# Proteins co-immunoprecipitated with an anti-sigma70 antibody from stationary-phase Mycobacterium smegmatis

Lysates of untreated Mycobacterium smegmatis mc2155 cells harvested in early stationary phase were immunoprecipitated with a monoclonal antibody against the primary sigma factor (sigma70 family). The results are compared with pull-downs using non-specific IgG. Sigma factors bind the RNA polymerase core to direct it to promoters. In mycobacteria this antibody recognises both the primary sigma factor SigA and the closely related SigB, so it can capture free sigma factors as well as RNA polymerase holoenzymes.

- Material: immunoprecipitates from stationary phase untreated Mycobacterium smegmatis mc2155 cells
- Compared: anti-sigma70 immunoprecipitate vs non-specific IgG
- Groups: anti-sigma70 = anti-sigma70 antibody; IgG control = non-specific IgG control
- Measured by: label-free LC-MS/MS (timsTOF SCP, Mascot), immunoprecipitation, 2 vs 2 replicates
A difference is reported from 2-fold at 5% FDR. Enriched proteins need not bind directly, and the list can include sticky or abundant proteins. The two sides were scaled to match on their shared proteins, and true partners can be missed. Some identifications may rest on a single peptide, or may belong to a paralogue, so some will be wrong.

Of 1062 proteins tested, 5 were enriched.

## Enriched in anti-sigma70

| gene | description | fold | consistent replicates | q |
| --- | --- | --- | --- | --- |
| rpoB | DNA-directed RNA polymerase subunit beta | 69× | 2/2 | 0.02 |
| rpoA | DNA-directed RNA polymerase subunit alpha | 30× | 2/2 | 0.02 |

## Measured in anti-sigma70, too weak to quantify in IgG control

| gene name | name | replicates detected |
| --- | --- | --- |
| sigA | RNA polymerase sigma factor SigA | 2/2 |
| MSMEG_2752 | RNA polymerase sigma factor | 2/2 |
| rbpA | RNA polymerase-binding protein RbpA | 2/2 |

Among the enriched proteins are the RNA polymerase beta and alpha subunits, SigA, and a second sigma factor (MSMEG_2752), which fits the antibody's known cross-reaction with SigB. RbpA, an RNA polymerase-binding protein that stabilises the SigA holoenzyme in mycobacteria, is also enriched. These are co-purifying partners captured by a pull-down, not a measure of how abundant each protein is in the cell.